## Arabidopsis thaliana At2g22795 – Uncharacterized protein

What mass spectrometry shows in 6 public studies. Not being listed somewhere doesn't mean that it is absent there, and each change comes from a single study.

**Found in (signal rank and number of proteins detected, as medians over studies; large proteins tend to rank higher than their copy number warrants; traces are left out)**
- whole plant — rank 2700 of 10000 (1 study)
- leaf — rank 1900 of 3100 (1 study)
- leaf epidermis — rank 2400 of 3700 (1 study)

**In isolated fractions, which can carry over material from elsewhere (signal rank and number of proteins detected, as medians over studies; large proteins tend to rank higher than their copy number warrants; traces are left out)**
- root, plasma membrane — rank 540 of 4800 (1 study)

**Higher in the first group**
- Arabidopsis thaliana Col-0 plants | nitrogen starvation vs control with nitrogen | 3.8x (n=4)

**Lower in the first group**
- whole seedlings of Arabidopsis thaliana Col-0 grown 3 days in the dark | 24 h white light vs 0 h (etiolated) | 1.5x (n=3)